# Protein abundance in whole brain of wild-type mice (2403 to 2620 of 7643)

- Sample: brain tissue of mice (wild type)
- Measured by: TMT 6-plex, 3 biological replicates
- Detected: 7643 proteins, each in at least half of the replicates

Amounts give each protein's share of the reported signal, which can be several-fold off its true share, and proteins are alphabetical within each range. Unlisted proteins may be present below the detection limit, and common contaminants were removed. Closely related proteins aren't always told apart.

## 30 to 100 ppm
gene	protein name
Abca2	ATP-binding cassette sub-family A member 2
Acads	Short-chain specific acyl-CoA dehydrogenase, mitochondrial
Acadsb	Acyl-Coenzyme A dehydrogenase, short/branched chain
Acbd3	Acyl-Coenzyme A binding domain containing 3
Acyp1	Acylphosphatase
Adcy8	Adenylate cyclase type 8
Aifm3	Apoptosis-inducing factor 3
Alyref	THO complex subunit 4
Anapc1	Anaphase promoting complex subunit 1
Ankrd17	Ankyrin repeat domain-containing protein 17
Aplp2	CDE1-binding protein CDEBP
Apool	MICOS complex subunit Mic27
Arl3	ADP-ribosylation factor-like protein 3
Ate1	Arginyl-tRNA--protein transferase 1
Bcam	Bcam protein
Bcap29	Putative uncharacterized protein
Bpgm	Bisphosphoglycerate mutase
Brox	BRO1 domain-containing protein BROX
C2cd5	C2 domain-containing protein 5
Cacnb4	Calcium channel, voltage-dependent, beta 4 subunit
Capns1	Calpain small subunit 1
Cbr4	3-oxoacyl-[acyl-carrier-protein] reductase
Cbx5	Chromobox protein homolog 5
Ccdc25	Coiled-coil domain-containing protein 25
Ccdc92	Coiled-coil domain-containing protein 92
Celf4	CUGBP Elav-like family member 4
Cep76	Centrosomal protein of 76 kDa
Cetn2	Centrin-2
Cfdp1	Craniofacial development protein 1
Chkb	Choline/ethanolamine kinase
Chm	Rab proteins geranylgeranyltransferase component A 1
Ciapin1	Anamorsin
Cirbp	Cold-inducible RNA-binding protein
Clpx	ATP-dependent clpX-like chaperone, mitochondrial
Cntnap4	MKIAA1763 protein
Coasy	Bifunctional coenzyme A synthase
Col1a2	Putative uncharacterized protein
Cox7a2l	Cytochrome c oxidase subunit 7A-related protein, mitochondrial
Crip2	Cysteine-rich protein 2
Csk	Tyrosine-protein kinase CSK
Cst3	Cystatin-C
Ctnna3	Catenin (Cadherin associated protein), alpha 3
Ctnnbl1	Putative uncharacterized protein
Cygb	Cytoglobin
Cyp2d22	Cytochrome P450, family 2, subfamily d, polypeptide 22
Cyria	CYFIP-related Rac1 interactor A
Ddah2	Putative hydrolase DDAH2
Denr	Density-regulated protein
Des	Desmin
Dnajb11	DnaJ homolog subfamily B member 11
Dynlrb1	Dynein light chain roadblock-type 1
Dyrk1a	Dual specificity tyrosine-phosphorylation-regulated kinase 1A
Elmod1	ELMO domain-containing protein 1
Elp2	Elongator complex protein 2
Erbb2ip	Erbb2 interacting protein
Erp44	Endoplasmic reticulum resident protein 44
Evi5l	Protein Evi5l
Evl	Ena/VASP-like protein
Fahd1	Oxaloacetate tautomerase FAHD1, mitochondrial
Fam120c	Constitutive coactivator of PPAR-gamma-like protein 2
Fam131b	Protein FAM131B
Fam171b	Protein FAM171B
Fmr1	Fragile X messenger ribonucleoprotein 1
Fn1	Putative uncharacterized protein
Fn3k	Fructosamine-3-kinase
Fxr2	Fragile X mental retardation syndrome-related protein 2
Fxyd6	FXYD domain-containing ion transport regulator 6
Gaa	Lysosomal alpha-glucosidase
Gc	Vitamin D-binding protein
Gfod1	Glucose-fructose oxidoreductase domain-containing protein 1
Gga3	ADP-ribosylation factor-binding protein GGA3
Gmppb	Mannose-1-phosphate guanylyltransferase catalytic subunit beta
Gng3	Guanine nucleotide-binding protein G(I)/G(S)/G(O) subunit gamma-3
Gprasp1	G-protein coupled receptor-associated sorting protein 1
Gpt2	Alanine aminotransferase 2
Gramd1b	Protein Aster-B
Gtpbp1	GTP-binding protein 1
H2ac20	Histone H2A type 2-C
Hapln4	Hyaluronan and proteoglycan link protein 4
Hars2	Histidine--tRNA ligase, mitochondrial
Hccs	Holocytochrome c-type synthase
Herc2	E3 ubiquitin-protein ligase HERC2
Hsd17b11	Estradiol 17-beta-dehydrogenase 11
Hspa12b	Heat shock 70 kDa protein 12B
Iba57	Iron-sulfur cluster assembly factor IBA57, mitochondrial
Igsf21	Immunoglobulin superfamily member 21
Ipo7	Importin-7
Itch	MKIAA4011 protein
Itgb8	Integrin beta-8
Kcnd2	A-type voltage-gated potassium channel KCND2
Kcnq2	Potassium voltage-gated channel subfamily KQT member 2
Kyat3	Kynurenine--oxoglutarate transaminase 3
Lin7c	Protein lin-7 homolog C
Maged2	Maged2 protein
Magi3	Membrane associated guanylate kinase, WW and PDZ domain containing 3, isoform CRA_a
Man2c1	Putative uncharacterized protein
Map1s	Microtubule-associated protein 1S
Map3k5	Mitogen-activated protein kinase kinase kinase 5
Mat2b	Methionine adenosyltransferase 2 subunit beta
Mbp	Myelin basic protein
Mff	Mitochondrial fission factor
Mical1	[F-actin]-monooxygenase MICAL1
Mms19	MMS19 nucleotide excision repair protein homolog
Mogs	Putative uncharacterized protein
Mrpl1	Large ribosomal subunit protein uL1m
Mrps23	Small ribosomal subunit protein mS23
Msra	Mitochondrial peptide methionine sulfoxide reductase
Naa25	N-alpha-acetyltransferase 25, NatB auxiliary subunit
Nans	N-acetylneuraminate-9-phosphate synthase
Ncoa5	Nuclear receptor coactivator 5
Ndrg3	Ndrg3 protein
Ndufa3	NADH dehydrogenase [ubiquinone] 1 alpha subcomplex subunit 3
Nfu1	NFU1 iron-sulfur cluster scaffold homolog, mitochondrial
Nif3l1	NIF3-like protein 1
Nit2	Omega-amidase NIT2
Nop58	Nucleolar protein 58
Npl	N-acetylneuraminate lyase
Nudcd3	NudC domain containing 3, isoform CRA_a
Pacsin3	Protein kinase C and casein kinase substrate in neurons 3, isoform CRA_a
Pcsk1n	ProSAAS
Pdk1	[Pyruvate dehydrogenase (acetyl-transferring)] kinase isozyme 1, mitochondrial
Pepd	Peptidase D
Pex14	Peroxisomal membrane protein PEX14
Pfdn1	Prefoldin 1
Pgls	6-phosphogluconolactonase
Pithd1	PITH domain-containing protein 1
Plekhd1	Pleckstrin homology domain-containing family D member 1
Pls1	Plastin-1
Polr2b	DNA-directed RNA polymerase II subunit RPB2
Ppip5k1	Inositol hexakisphosphate and diphosphoinositol-pentakisphosphate kinase 1
Ppp1r1b	Protein phosphatase 1 regulatory subunit 1B
Ppp6r3	SAPS domain family, member 3, isoform CRA_c
Preb	Prolactin regulatory element binding, isoform CRA_c
Prmt8	Protein arginine N-methyltransferase 8
Psd2	PH and SEC7 domain-containing protein 2
Psmd4	26S proteasome non-ATPase regulatory subunit 4
Ptgds	Prostaglandin-H2 D-isomerase
Ptpn1	Tyrosine-protein phosphatase non-receptor type
Pygl	Phosphorylase
Q3TMV8	DCN1-like protein
Q8C3W1	Uncharacterized protein C1orf198 homolog
Q91V76	Ester hydrolase C11orf54 homolog
Qki	KH domain-containing RNA-binding protein QKI
Rab21	MKIAA0118 protein
Rab31	RAB31, member RAS oncogene family
Ralgapb	Ral GTPase-activating protein subunit beta
Rbbp9	Retinoblastoma binding protein 9
Rdh11	Retinol dehydrogenase 11
Reln	Reelin
Rhob	Ras homolog gene family, member B
Rin1	Ras and Rab interactor 1
Rpl37	Large ribosomal subunit protein eL37
Rprd1b	Regulation of nuclear pre-mRNA domain-containing protein 1B
Rragc	Ras-related GTP-binding protein C
Sarnp	SAP domain-containing ribonucleoprotein
Sash1	SAM and SH3 domain-containing protein 1
Sec24b	Protein Sec24b
Sema4a	Semaphorin-4A
Sema4d	Semaphorin-4D
Sh3bgrl3	SH3 domain-binding glutamic acid-rich-like protein 3
Shisa7	Protein shisa-7
Shroom2	Protein Shroom2
Sipa1l3	Signal-induced proliferation-associated 1-like protein 3
Skic2	Superkiller complex protein 2
Skic3	Superkiller complex protein 3
Slc25a24	Mitochondrial adenyl nucleotide antiporter SLC25A24
Slc25a51	Solute carrier family 25 member 51
Slc38a3	Sodium-coupled neutral amino acid transporter 3
Slc4a3	Slc4a3 protein
Smu1	WD40 repeat-containing protein SMU1
Snrpa1	U2 small nuclear ribonucleoprotein A'
Snx16	Sorting nexin-16
Speg	Striated muscle-specific serine/threonine-protein kinase
Sri	Sorcin
Stk38l	Serine/threonine-protein kinase 38-like
Stub1	E3 ubiquitin-protein ligase CHIP
Supv3l1	ATP-dependent RNA helicase SUPV3L1, mitochondrial
Syap1	Synapse-associated protein 1
Tamm41	Mitochondrial translocator assembly and maintenance protein 41 homolog
Tbce	Tubulin-specific chaperone E
Tgm2	Protein-glutamine gamma-glutamyltransferase 2
Thoc2	THO complex subunit 2
Tmed9	Putative uncharacterized protein
Tmem132b	Protein Tmem132b
Tmsb4x	Thymosin beta-4
Tmx1	Thioredoxin-related transmembrane protein 1
Tmx4	Thioredoxin-related transmembrane protein 4
Tom1	Target of Myb protein 1
Tomm22	Mitochondrial import receptor subunit TOM22 homolog
Tor1aip1	Torsin-1A-interacting protein 1
Tprg1l	Tumor protein p63-regulated gene 1-like protein
Trappc10	Trafficking protein particle complex subunit 10
Trappc6b	Trafficking protein particle complex subunit 6B
Trove2	TROVE domain family, member 2
Tsfm	Elongation factor Ts, mitochondrial
Tubgcp2	Putative uncharacterized protein
Txndc5	Thioredoxin domain-containing protein 5
Ubash3b	Ubiquitin-associated and SH3 domain-containing protein B
Ube4a	Protein Ube4a
Ublcp1	Ubiquitin-like domain-containing CTD phosphatase 1
Ubr3	E3 ubiquitin-protein ligase UBR3
Ubxn4	UBX domain-containing protein 4
Umps	Putative uncharacterized protein
Usp19	Ubiquitin carboxyl-terminal hydrolase 19
Usp31	Ubiquitin carboxyl-terminal hydrolase
Vgf	Neurosecretory protein VGF
Vipas39	Putative uncharacterized protein
Vps28	Vacuolar protein sorting-associated protein 28 homolog
Vps36	Vacuolar protein-sorting-associated protein 36
Vps4b	Vacuolar protein sorting 4b (Yeast)
Wdr13	Memory-related protein
Wipf2	WAS/WASL-interacting protein family member 2
Wipf3	WAS/WASL-interacting protein family member 3
Wrnip1	ATPase WRNIP1
Xrn1	5'-3' exoribonuclease 1
Xrn2	5'-3' exoribonuclease 2
Zfyve1	Zinc finger FYVE domain-containing protein 1
Znfx1	NFX1-type zinc finger-containing protein 1